## Mus musculus Ulk2, Serine/threonine-protein kinase ULK2

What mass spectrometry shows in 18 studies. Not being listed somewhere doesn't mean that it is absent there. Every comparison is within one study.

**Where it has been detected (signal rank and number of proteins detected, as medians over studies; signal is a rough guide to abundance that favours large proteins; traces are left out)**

frontal cortex	#1600 of 4200 (1 study)
femur	#2200 of 6200 (1 study)
forearm bone	#2300 of 6400 (1 study)
pelvis	#2600 of 6100 (1 study)
striatum	#3400 of 8800 (1 study)
cortical neurons	#3500 of 8600 (1 study)
testis	#4400 of 8400 (1 study)
hippocampus	#4200 of 7300 (3 studies, 3900 to 5600)
cerebral cortex	#4500 of 7900 (2 studies, 4300 to 4700)
brain	#5000 of 8500 (4 studies, 550 to 6600)
primary neurons	#5300 of 9200 (1 study)
liver	#7100 of 11000 (1 study)

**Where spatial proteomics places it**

cytoplasm	liver

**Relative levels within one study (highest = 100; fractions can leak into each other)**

paw skin 100, dorsal spinal cord 27, dorsal root ganglion 12

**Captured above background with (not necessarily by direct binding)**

PSD95 intrabody-TurboID vs control TurboID, wild-type mice, 1 month [biotinylated proteins captured from hippocampal CA1 pyramidal neurons of mice]: 3.9x (n=4)
PSD95 intrabody-TurboID vs control TurboID, AppNL-G-F mice, 1 month [biotinylated proteins captured from hippocampal CA1 pyramidal neurons of mice]: 3.5x (n=4)
PSD95 intrabody-TurboID vs control TurboID, wild-type mice, 6 months [biotinylated proteins captured from hippocampal CA1 pyramidal neurons of mice]: 3.2x (n=4)
PSD95 intrabody-TurboID vs control TurboID, AppNL-G-F mice, 6 months [biotinylated proteins captured from hippocampal CA1 pyramidal neurons of mice]: 4.1x (n=4); this study has 4 more such comparisons
Anxa1-Cre APEX2 pull-down vs Cre-negative control, Lrrk2 G2019S vehicle [streptavidin pull-downs of APEX2-biotinylated proteins from the striatum of adult mice with Anxa1-Cre-targeted dopamine axons]: quantified only in G2019S vehicle (n=3)

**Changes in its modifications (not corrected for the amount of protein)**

S582 phosphorylation (Q9QY01): high KCl (56 mM, 5 min) vs low KCl (5.6 mM, 5 min) [cultured hippocampal neurons from mouse embryos (DIV21)]: 2x lower (n=4)
S600 phosphorylation (Q9QY01): insulin stimulation vs no insulin, both untreated [3T3-L1 adipocytes differentiated in culture from fibroblasts]: quantified only in control insulin (n=4)
S772 and/or S781 phosphorylation (Q9QY01): insulin stimulation vs no insulin, both untreated [3T3-L1 adipocytes differentiated in culture from fibroblasts]: quantified only in control insulin (n=4)